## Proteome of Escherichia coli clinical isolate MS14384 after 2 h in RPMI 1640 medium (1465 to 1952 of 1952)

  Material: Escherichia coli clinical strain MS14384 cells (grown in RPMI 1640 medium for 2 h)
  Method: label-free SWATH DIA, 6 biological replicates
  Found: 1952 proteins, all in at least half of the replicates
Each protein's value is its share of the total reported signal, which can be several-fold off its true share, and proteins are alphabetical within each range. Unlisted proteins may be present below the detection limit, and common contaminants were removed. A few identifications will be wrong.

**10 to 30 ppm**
  aas – Bifunctional protein Aas
  adiA – Biodegradative arginine decarboxylase
  agaR – Putative aga operon transcriptional repressor
  alkB – Alpha-ketoglutarate-dependent dioxygenase AlkB
  allE – (S)-ureidoglycine aminohydrolase
  alr – Alanine racemase, biosynthetic
  amiC – N-acetylmuramoyl-L-alanine amidase AmiC
  apaH – Bis(5'-nucleosyl)-tetraphosphatase [symmetrical]
  araB – Ribulokinase
  argB – Acetylglutamate kinase
  argE – Acetylornithine deacetylase
  argI – Ornithine carbamoyltransferase subunit I
  asnC – Regulatory protein AsnC
  astE – Succinylglutamate desuccinylase
  atpB – ATP synthase subunit a
  avtA – Valine--pyruvate aminotransferase
  azoR – FMN-dependent NADH:quinone oxidoreductase
  bcsZ – Endoglucanase
  betA – Oxygen-dependent choline dehydrogenase
  bioH – Pimeloyl-[acyl-carrier protein] methyl ester esterase
  bisC – Biotin sulfoxide reductase
  btsR – Transcriptional regulatory protein BtsR
  casC – CRISPR system Cascade subunit CasC
  cca – Multifunctional CCA protein
  ccmE – Cytochrome c-type biogenesis protein CcmE
  cecR – HTH-type transcriptional dual regulator CecR
  cheW – Chemotaxis protein CheW
  cheZ – Protein phosphatase CheZ
  coaE – Dephospho-CoA kinase
  cobT – Nicotinate-nucleotide--dimethylbenzimidazole phosphoribosyltransferase
  crl – Sigma factor-binding protein Crl
  cspD – Cold shock-like protein CspD
  csqR – HTH-type transcriptional repressor CsqR
  cydB – Cytochrome bd-I ubiquinol oxidase subunit 2
  cydC – Glutathione/L-cysteine transport system ATP-binding/permease protein CydC
  cytR – HTH-type transcriptional repressor CytR
  dacB – D-alanyl-D-alanine carboxypeptidase DacB
  dgcP – Diguanylate cyclase DgcP
  dgcQ – Probable diguanylate cyclase DgcQ
  dgoR – Galactonate operon transcriptional repressor
  dgt – Deoxyguanosinetriphosphate triphosphohydrolase
  dicA – HTH-type transcriptional regulator DicA
  djlA – Co-chaperone protein DjlA
  dkgB – Methylglyoxal reductase DkgB
  dnaA – Chromosomal replication initiator protein DnaA
  dnaE – DNA polymerase III subunit alpha
  dnaT – Replication restart protein DnaT
  dppF – Dipeptide transport ATP-binding protein DppF
  dsbE – Thiol:disulfide interchange protein DsbE
  dtd – D-aminoacyl-tRNA deacylase
  dxr – 1-deoxy-D-xylulose 5-phosphate reductoisomerase
  emrA – Multidrug export protein EmrA
  exbB – Biopolymer transport protein ExbB
  feoA – Fe(2+) transport protein A
  fimD – Outer membrane usher protein FimD
  fimH – Type 1 fimbrin D-mannose specific adhesin
  fkpB – FKBP-type 16 kDa peptidyl-prolyl cis-trans isomerase
  flgE – Flagellar hook protein FlgE
  folK – 2-amino-4-hydroxy-6-hydroxymethyldihydropteridine pyrophosphokinase
  folX – Dihydroneopterin triphosphate 2'-epimerase
  frdC – Fumarate reductase subunit C
  frmR – Transcriptional repressor FrmR
  fruK – 1-phosphofructokinase
  ftsX – Cell division protein FtsX
  fumD – Fumarase D
  ggaR – HTH-type transcriptional regulator GgaR
  glcE – Glycolate oxidase subunit GlcE
  glpR – Glycerol-3-phosphate regulon repressor
  glpT – Glycerol-3-phosphate transporter
  glrR – Transcriptional regulatory protein GlrR
  glsA2 – Glutaminase 2
  gntK – Thermoresistant gluconokinase
  gppA – Guanosine-5'-triphosphate,3'-diphosphate pyrophosphatase
  grxA – Glutaredoxin 1
  gsiA – Glutathione import ATP-binding protein GsiA
  gspG – Type II secretion system core protein G
  guaD – Guanine deaminase
  hdfR – HTH-type transcriptional regulator HdfR
  hemG – Protoporphyrinogen IX dehydrogenase [quinone]
  hflD – High frequency lysogenization protein HflD
  holD – DNA polymerase III subunit psi
  holE – DNA polymerase III subunit theta
  hybA – Hydrogenase-2 operon protein HybA
  hycA – Formate hydrogenlyase regulatory protein HycA
  hypF – Carbamoyltransferase HypF
  hyuA – D-phenylhydantoinase
  ibaG – Acid stress protein IbaG
  ibpA – Small heat shock protein IbpA
  iclR – Transcriptional repressor IclR
  idi – Isopentenyl-diphosphate Delta-isomerase
  iscR – HTH-type transcriptional regulator IscR
  iscX – Protein IscX
  ispA – Farnesyl diphosphate synthase
  lacZ – Beta-galactosidase
  lapA – Lipopolysaccharide assembly protein A
  lasT – Uncharacterized tRNA/rRNA methyltransferase LasT
  lolE – Lipoprotein-releasing system transmembrane protein LolE
  lptF – Lipopolysaccharide export system permease protein LptF
  lptG – Lipopolysaccharide export system permease protein LptG
  lrhA – Probable HTH-type transcriptional regulator LrhA
  ltnD – L-threonate dehydrogenase
  mazF – Endoribonuclease toxin MazF
  menI – 1,4-dihydroxy-2-naphthoyl-CoA hydrolase
  metC – Cystathionine beta-lyase MetC
  metI – D-methionine transport system permease protein MetI
  mlrA – HTH-type transcriptional regulator MlrA
  mltA – Membrane-bound lytic murein transglycosylase A
  moaC – Cyclic pyranopterin monophosphate synthase
  moeB – Molybdopterin-synthase adenylyltransferase
  mscK – Mechanosensitive channel MscK
  mscM – Miniconductance mechanosensitive channel MscM
  mtfA – Mlc titration factor A
  mukF – Chromosome partition protein MukF
  nanY – 2,7-anhydro-N-acetylneuraminate hydratase
  narP – Nitrate/nitrite response regulator protein NarP
  narX – Nitrate/nitrite sensor protein NarX
  nfo – Endonuclease 4
  nhaR – Transcriptional activator protein NhaR
  nrdG – Anaerobic ribonucleoside-triphosphate reductase-activating protein
  nudC – NAD-capped RNA hydrolase NudC
  nudE – ADP compounds hydrolase NudE
  nudF – ADP-ribose pyrophosphatase
  nupC – Nucleoside permease NupC
  oppB – Oligopeptide transport system permease protein OppB
  paaZ – Bifunctional protein PaaZ
  pal – Peptidoglycan-associated lipoprotein
  pbpG – D-alanyl-D-alanine endopeptidase
  pflD – Probable dehydratase PflD
  pgrR – HTH-type transcriptional regulator PgrR
  phrB – Deoxyribodipyrimidine photo-lyase
  pldA – Phospholipase A1
  prkB – Probable phosphoribulokinase
  prlF – Antitoxin PrlF
  proP – Proline/betaine transporter
  pspB – Phage shock protein B
  pspF – Psp operon transcriptional activator
  rarA – Replication-associated recombination protein A
  ravA – Regulatory ATPase RavA
  rbbA – Ribosome-associated ATPase
  rcsC – Sensor histidine kinase RcsC
  rdsA – Ribosomal RNA dihydrouridine synthase
  recB – RecBCD enzyme subunit RecB
  recD – RecBCD enzyme subunit RecD
  rffG – dTDP-glucose 4,6-dehydratase 2
  rffH – Glucose-1-phosphate thymidylyltransferase 2
  rimJ – [Ribosomal protein uS5]-alanine N-acetyltransferase
  rlhA – 23S rRNA 5-hydroxycytidine C2501 synthase
  rlmA – 23S rRNA (guanine(745)-N(1))-methyltransferase
  rluC – Ribosomal large subunit pseudouridine synthase C
  rnt – Ribonuclease T
  rpoS – RNA polymerase sigma factor RpoS
  rpsQ – Small ribosomal subunit protein uS17
  rseA – Anti-sigma-E factor RseA
  rsfS – Ribosomal silencing factor RsfS
  rspR – HTH-type transcriptional repressor RspR
  ruvA – Holliday junction branch migration complex subunit RuvA
  sad – Succinate semialdehyde dehydrogenase [NAD(P)+] Sad
  secY – Protein translocase subunit SecY
  smrB – Ribosome rescue factor SmrB
  speG – Spermidine N(1)-acetyltransferase
  srlD – Sorbitol-6-phosphate 2-dehydrogenase
  sseB – Protein SseB
  tatB – Sec-independent protein translocase protein TatB
  tatD – 3'-5' ssDNA/RNA exonuclease TatD
  tcyN – L-cystine transport system ATP-binding protein TcyN
  tdcG – L-serine dehydratase TdcG
  tolQ – Tol-Pal system protein TolQ
  treF – Cytoplasmic trehalase
  treR – HTH-type transcriptional regulator TreR
  trmA – tRNA/tmRNA (uracil-C(5))-methyltransferase
  trmH – tRNA (guanosine(18)-2'-O)-methyltransferase
  trpR – Trp operon repressor
  tsr – Methyl-accepting chemotaxis protein I
  tusA – Sulfur carrier protein TusA
  tusB – Protein TusB
  tusE – Sulfurtransferase TusE
  ubiX – Flavin prenyltransferase UbiX
  ulaR – HTH-type transcriptional regulator UlaR
  uspC – Universal stress protein C
  uvrC – UvrABC system protein C
  waaG – Lipopolysaccharide glucosyltransferase WaaG
  waaP – Lipopolysaccharide core heptose(I) kinase WaaP
  waaQ – Lipopolysaccharide heptosyltransferase 3
  wecG – UDP-N-acetyl-D-mannosaminuronic acid transferase
  yacL – UPF0231 protein YacL
  yafD – UPF0294 protein YafD
  yaiA – Uncharacterized protein YaiA
  yaiW – Uncharacterized protein YaiW
  ybbO – Uncharacterized oxidoreductase YbbO
  ybcJ – Putative RNA-binding protein YbcJ
  ybdF – Uncharacterized protein YbdF
  ybgA – Uncharacterized protein YbgA
  ybhA – Pyridoxal phosphate phosphatase YbhA
  ybhK – Putative gluconeogenesis factor
  ybhP – Uncharacterized protein YbhP
  ybjD – Uncharacterized protein YbjD
  ybjS – Uncharacterized protein YbjS
  yccX – Acylphosphatase
  ycdX – Probable phosphatase YcdX
  yceI – Protein YceI
  yceM – Putative oxidoreductase YceM
  yciU – Putative double-stranded DNA mimic protein YciU
  ycjG – L-Ala-D/L-Glu epimerase
  ycjX – Ras-like GTPase YcjX
  ydhS – Uncharacterized protein YdhS
  yecD – Isochorismatase family protein YecD
  yedK – Abasic site processing protein YedK
  yegS – Lipid kinase YegS
  yehS – Uncharacterized protein YehS
  yehX – Glycine betaine uptake system ATP-binding protein YehX
  yeiR – Zinc chaperone YeiR
  yejA – Uncharacterized protein YejA
  yejF – Uncharacterized ABC transporter ATP-binding protein YejF
  yejM – Inner membrane protein YejM
  yfbR – 5'-deoxynucleotidase YfbR
  yfhG – Uncharacterized protein YfhG
  yfiH – Purine nucleoside phosphorylase YfiH
  yfjD – UPF0053 inner membrane protein YfjD
  ygaP – Thiosulfate sulfurtransferase YgaP
  ygdR – Uncharacterized lipoprotein YgdR
  ygeR – Uncharacterized lipoprotein YgeR
  ygfB – UPF0149 protein YgfB
  yhaJ – Probable HTH-type transcriptional regulator YhaJ
  yhbW – Luciferase-like monooxygenase
  yhdE – dTTP/UTP pyrophosphatase
  yhjD – Inner membrane protein YhjD
  yieH – 6-phosphogluconate phosphatase
  yigI – Medium/long-chain acyl-CoA thioesterase YigI
  yiiQ – Uncharacterized protein YiiQ
  yjbB – Putative inorganic phosphate export protein YjbB
  yjfP – Esterase YjfP
  yjhG – D-xylonate dehydratase YjhG
  ynfE – Putative dimethyl sulfoxide reductase chain YnfE
  yoaE – UPF0053 inner membrane protein YoaE
  yobA – Protein YobA
  ypdB – Transcriptional regulatory protein YpdB
  ypeA – Acetyltransferase YpeA
  yphF – ABC transporter periplasmic-binding protein YphF
  yqaB – Fructose-1-phosphate phosphatase YqaB
  yqcA – Flavodoxin YqcA
  yqeA – Carbamate kinase-like protein YqeA
  yqjC – Protein YqjC
  yqjH – NADPH-dependent ferric-chelate reductase
  yrfF – Putative membrane protein IgaA homolog
  zapE – Cell division protein ZapE
  zur – Zinc uptake regulation protein

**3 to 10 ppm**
  aat – Leucyl/phenylalanyl-tRNA--protein transferase
  acpH – Acyl carrier protein phosphodiesterase
  ade – Adenine deaminase
  agaV – N-acetylgalactosamine-specific phosphotransferase enzyme IIB component 2
  alkA – DNA-3-methyladenine glycosylase 2
  amiB – N-acetylmuramoyl-L-alanine amidase AmiB
  araD – L-ribulose-5-phosphate 4-epimerase AraD
  argR – Arginine repressor
  arnC – Undecaprenyl-phosphate 4-deoxy-4-formamido-L-arabinose transferase
  ascG – HTH-type transcriptional regulator AscG
  atoC – Regulatory protein AtoC
  bcsE – Cyclic di-GMP binding protein BcsE
  bcsG – Cellulose biosynthesis protein BcsG
  bsmA – Lipoprotein BsmA
  btsT – Pyruvate/proton symporter BtsT
  btuF – Vitamin B12-binding protein
  cadC – Transcriptional activator CadC
  ccdA – Antitoxin CcdA
  ccmH – Cytochrome c-type biogenesis protein CcmH
  ccp – Cytochrome c peroxidase Ccp
  cdh – CDP-diacylglycerol pyrophosphatase
  chaC – Glutathione-specific gamma-glutamylcyclotransferase
  corA – Magnesium transport protein CorA
  cstA – Peptide transporter CstA
  cusB – Cation efflux system protein CusB
  cusC – Cation efflux system protein CusC
  cyaA – Adenylate cyclase
  cycA – D-serine/D-alanine/glycine transporter
  dbpA – ATP-dependent RNA helicase DbpA
  dcuA – C4-dicarboxylate transporter DcuA
  deoR – Deoxyribose operon repressor
  dnaQ – DNA polymerase III subunit epsilon
  dsbD – Thiol:disulfide interchange protein DsbD
  dusB – tRNA-dihydrouridine synthase B
  dusC – tRNA-dihydrouridine(16) synthase
  ebgR – HTH-type transcriptional regulator EbgR
  emtA – Endo-type membrane-bound lytic murein transglycosylase A
  envZ – Sensor histidine kinase EnvZ
  epmA – Elongation factor P--(R)-beta-lysine ligase
  epmB – L-lysine 2,3-aminomutase
  exbD – Biopolymer transport protein ExbD
  exoX – Exodeoxyribonuclease 10
  fadM – Long-chain acyl-CoA thioesterase FadM
  fepA – Ferrienterobactin receptor
  fhlA – Formate hydrogenlyase transcriptional activator FhlA
  fhuC – Iron(3+)-hydroxamate import ATP-binding protein FhuC
  flgH – Flagellar L-ring protein
  flgM – Negative regulator of flagellin synthesis
  ftsK – DNA translocase FtsK
  gadE – Transcriptional regulator GadE
  galR – HTH-type transcriptional regulator GalR
  gatR – Putative galactitol utilization operon repressor
  glnL – Sensory histidine kinase/phosphatase NtrB
  gluQ – Glutamyl-Q tRNA(Asp) synthetase
  greB – Transcription elongation factor GreB
  hemW – Heme chaperone HemW
  higA – Antitoxin HigA
  hisI – Histidine biosynthesis bifunctional protein HisIE
  hisP – Histidine/lysine/arginine/ornithine transport ATP-binding protein HisP
  hlyE – Hemolysin E, chromosomal
  holB – DNA polymerase III subunit delta'
  hyaF – Hydrogenase-1 operon protein HyaF
  hybE – Hydrogenase-2 operon protein HybE
  hycF – Formate hydrogenlyase subunit 6
  ilvN – Acetolactate synthase isozyme 1 small subunit
  ilvY – HTH-type transcriptional regulator IlvY
  ispU – Ditrans,polycis-undecaprenyl-diphosphate synthase ((2E,6E)-farnesyl-diphosphate specific)
  kdpD – Sensor protein KdpD
  kdpE – KDP operon transcriptional regulatory protein KdpE
  kefC – Glutathione-regulated potassium-efflux system protein KefC
  kefG – Glutathione-regulated potassium-efflux system ancillary protein KefG
  lacI – Lactose operon repressor
  lapB – Lipopolysaccharide assembly protein B
  leuB – 3-isopropylmalate dehydrogenase
  lolC – Lipoprotein-releasing system transmembrane protein LolC
  lptC – Lipopolysaccharide export system protein LptC
  lptM – LPS-assembly lipoprotein LptM
  lpxL – Lipid A biosynthesis lauroyltransferase
  lysA – Diaminopimelate decarboxylase
  malK – Maltose/maltodextrin import ATP-binding protein MalK
  malS – Periplasmic alpha-amylase
  mnmC – tRNA 5-methylaminomethyl-2-thiouridine biosynthesis bifunctional protein MnmC
  mntR – Transcriptional regulator MntR
  mobA – Molybdenum cofactor guanylyltransferase
  mobB – Molybdopterin-guanine dinucleotide biosynthesis adapter protein
  modF – ABC transporter ATP-binding protein ModF
  mrdA – Peptidoglycan D,D-transpeptidase MrdA
  mreC – Cell shape-determining protein MreC
  mscL – Large-conductance mechanosensitive channel
  mutM – Formamidopyrimidine-DNA glycosylase
  nadK – NAD kinase
  narY – Respiratory nitrate reductase 2 beta chain
  nei – Endonuclease 8
  nfrA – Bacteriophage adsorption protein A
  nikR – Nickel-responsive regulator
  nlpA – Lipoprotein 28
  nrfC – Protein NrfC
  nuoK – NADH-quinone oxidoreductase subunit K
  otnI – 2-oxo-tetronate isomerase
  paaJ – 3-oxoadipyl-CoA/3-oxo-5,6-dehydrosuberyl-CoA thiolase
  paaK – Phenylacetate-coenzyme A ligase
  pabC – Aminodeoxychorismate lyase
  paeA – Polyamine export protein
  pdeK – Probable cyclic di-GMP phosphodiesterase PdeK
  pdeL – Cyclic di-GMP phosphodiesterase PdeL
  pdhR – Pyruvate dehydrogenase complex repressor
  phnO – Aminoalkylphosphonate N-acetyltransferase
  php – Phosphotriesterase homology protein
  plsX – Phosphate acyltransferase
  pncA – Nicotinamidase
  pncB – Nicotinate phosphoribosyltransferase
  pncC – Nicotinamide-nucleotide amidohydrolase PncC
  pqqU – Pyrroloquinoline quinone transporter
  ptsA – Multiphosphoryl transfer protein 2
  puuA – Gamma-glutamylputrescine synthetase PuuA
  qseB – Transcriptional regulatory protein QseB
  ratB – UPF0125 protein RatB
  rbn – Ribonuclease BN
  rbsR – Ribose operon repressor
  recC – RecBCD enzyme subunit RecC
  recG – ATP-dependent DNA helicase RecG
  rep – ATP-dependent DNA helicase Rep
  repB – RepFIB replication protein A
  rfaH – Transcription antitermination protein RfaH
  ribA – GTP cyclohydrolase-2
  rihB – Pyrimidine-specific ribonucleoside hydrolase RihB
  rimK – Ribosomal protein bS6--L-glutamate ligase
  rluA – Dual-specificity RNA pseudouridine synthase RluA
  rseP – Regulator of sigma-E protease RseP
  rsmD – Ribosomal RNA small subunit methyltransferase D
  rsmF – Ribosomal RNA small subunit methyltransferase F
  rsmJ – Ribosomal RNA small subunit methyltransferase J
  rssB – Regulator of RpoS
  rsxG – Ion-translocating oxidoreductase complex subunit G
  sapD – Putrescine export system ATP-binding protein SapD
  sdaC – Serine transporter SdaC
  sfsA – Sugar fermentation stimulation protein A
  smrA – Probable DNA endonuclease SmrA
  srlR – Glucitol operon repressor
  syd – Protein Syd
  tag – DNA-3-methyladenine glycosylase 1
  tdcD – Propionate kinase
  tdk – Thymidine kinase
  thiB – Thiamine-binding periplasmic protein
  tilS – tRNA(Ile)-lysidine synthase
  tolR – Tol-Pal system protein TolR
  treC – Trehalose-6-phosphate hydrolase
  truA – tRNA pseudouridine synthase A
  tsaB – tRNA threonylcarbamoyladenosine biosynthesis protein TsaB
  tusC – Protein TusC
  uacR – Putative uric acid sigma-54-dependent transcriptional regulator UacR
  ugpC – sn-glycerol-3-phosphate import ATP-binding protein UgpC
  uidR – HTH-type transcriptional regulator UidR
  ulaC – Ascorbate-specific PTS system EIIA component
  ulaD – 3-keto-L-gulonate-6-phosphate decarboxylase UlaD
  uxuR – Uxu operon transcriptional regulator
  waaJ – Lipopolysaccharide 1,2-glucosyltransferase
  wecF – TDP-N-acetylfucosamine:lipid II N-acetylfucosaminyltransferase
  xseA – Exodeoxyribonuclease 7 large subunit
  yacC – Uncharacterized protein YacC
  yafJ – Putative glutamine amidotransferase YafJ
  yaiI – UPF0178 protein YaiI
  yaiL – Uncharacterized protein YaiL
  ybbP – Uncharacterized ABC transporter permease YbbP
  ybiO – Moderate conductance mechanosensitive channel YbiO
  ybiU – Uncharacterized protein YbiU
  ycgN – UPF0260 protein YcgN
  yciH – Uncharacterized protein YciH
  ycjF – UPF0283 membrane protein YcjF
  ydbL – Probable chaperone-like protein YdbL
  ydcJ – 2-oxoadipate dioxygenase/decarboxylase
  ydfK – Cold shock protein YdfK
  ydhV – Uncharacterized oxidoreductase YdhV
  ydjY – Uncharacterized protein YdjY
  yedI – Inner membrane protein YedI
  yfhH – Uncharacterized HTH-type transcriptional regulator YfhH
  ygeX – Diaminopropionate ammonia-lyase
  yggL – Uncharacterized protein YggL
  ygiQ – UPF0313 protein YgiQ
  yhaM – UPF0597 protein YhaM
  yhhM – Uncharacterized protein YhhM
  yiaG – Uncharacterized HTH-type transcriptional regulator YiaG
  yiaJ – DNA-binding transcriptional repressor YiaJ
  yidQ – Uncharacterized protein YidQ
  yieP – Uncharacterized HTH-type transcriptional regulator YieP
  yigA – Uncharacterized protein YigA
  yjbD – Uncharacterized protein YjbD
  yjcE – Uncharacterized Na(+)/H(+) exchanger YjcE
  yjgM – Uncharacterized N-acetyltransferase YjgM
  yjhP – Uncharacterized protein YjhP
  yjjU – Uncharacterized protein YjjU
  yjjV – Uncharacterized metal-dependent hydrolase YjjV
  ykgA – Putative HTH-type transcriptional regulator YkgA
  ykgE – Uncharacterized protein YkgE
  yliI – Aldose sugar dehydrogenase YliI
  ynfB – UPF0482 protein YnfB
  yqeB – Uncharacterized protein YqeB
  yqgF – Putative pre-16S rRNA nuclease
  yrfG – GMP/IMP nucleotidase YrfG
  znuC – Zinc import ATP-binding protein ZnuC

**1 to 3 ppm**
  aaeR – HTH-type transcriptional activator AaeR
  chbG – Chitooligosaccharide deacetylase ChbG
  cirA – Colicin I receptor
  creB – Transcriptional regulatory protein CreB
  dgcJ – Probable diguanylate cyclase DgcJ
  eutM – Bacterial microcompartment shell protein EutM
  fliF – Flagellar M-ring protein
  ftsL – Cell division protein FtsL
  galS – HTH-type transcriptional regulator GalS
  gudX – Glucarate dehydratase-related protein
  hsdM – Type I restriction enzyme EcoKI methylase subunit
  idnD – L-idonate 5-dehydrogenase (NAD(P)(+))
  mdtA – Multidrug resistance protein MdtA
  mhpC – 2-hydroxy-6-oxononadienedioate/2-hydroxy-6-oxononatrienedioate hydrolase
  otnK – 3-oxo-tetronate kinase
  paaY – Phenylacetic acid degradation protein PaaY
  pldB – Lysophospholipase L2
  proV – Glycine betaine/proline betaine transport system ATP-binding protein ProV
  qseC – Sensor protein QseC
  queG – Epoxyqueuosine reductase
  rbsA – Ribose import ATP-binding protein RbsA
  rsxC – Ion-translocating oxidoreductase complex subunit C
  tdcB – L-threonine dehydratase catabolic TdcB
  topB – DNA topoisomerase 3
  torR – TorCAD operon transcriptional regulatory protein TorR
  ttcA – tRNA-cytidine(32) 2-sulfurtransferase
  ulaF – L-ribulose-5-phosphate 4-epimerase UlaF
  ulaG – Probable L-ascorbate-6-phosphate lactonase UlaG
  yadE – Uncharacterized protein YadE
  yafE – Uncharacterized protein YafE
  ybiY – Putative pyruvate formate-lyase 3-activating enzyme
  yciW – Uncharacterized protein YciW
  ydcI – Uncharacterized HTH-type transcriptional regulator YdcI
  yegH – UPF0053 protein YegH
  yehD – Uncharacterized fimbrial-like protein YehD
  yfeW – Putative D-alanyl-D-alanine carboxypeptidase
  ygfA – 5-formyltetrahydrofolate cyclo-ligase
  yicI – Alpha-xylosidase
  zinT – Metal-binding protein ZinT

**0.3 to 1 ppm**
  argA – Amino-acid acetyltransferase
  caiD – Carnitinyl-CoA dehydratase
  envC – Murein hydrolase activator EnvC